# CAPZA1, F-actin-capping protein subunit alpha in Canis lupus [F1P7P3]

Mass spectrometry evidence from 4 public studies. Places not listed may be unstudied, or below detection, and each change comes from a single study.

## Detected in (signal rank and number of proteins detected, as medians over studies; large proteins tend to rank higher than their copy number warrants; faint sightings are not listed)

* endothelial colony-forming cells	no. 290 of 7200 (1 study)

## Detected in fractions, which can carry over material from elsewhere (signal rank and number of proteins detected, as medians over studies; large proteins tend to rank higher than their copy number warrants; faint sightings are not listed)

* MDCK cells, extracellular vesicles	no. 72 of 570 (1 study)
* jejunum, mucus	no. 380 of 3500 (1 study)
* proximal colon, mucus	no. 400 of 3200 (1 study)
* distal colon, mucus	no. 430 of 3600 (1 study)
* dog uterine stromal cells, extracellular vesicles	no. 340 of 2200 (1 study)
* cecum, mucus	no. 380 of 2700 (1 study)
* duodenum, mucus	no. 430 of 3300 (1 study)
* ileum, mucus	no. 460 of 3100 (1 study)